== Geranylgeranyl transferase type II subunit beta (ROHU_033203) in Labeo rohita ==

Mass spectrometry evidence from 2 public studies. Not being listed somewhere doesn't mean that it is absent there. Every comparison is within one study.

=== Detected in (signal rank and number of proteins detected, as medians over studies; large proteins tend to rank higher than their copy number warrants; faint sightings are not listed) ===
* kidney — rank 120 of 820 (1 study)
* kidney (Labeo rohita with Edwardsiella tarda) — rank 150 of 660 (1 study)
* intestine — rank 380 of 2000 (1 study)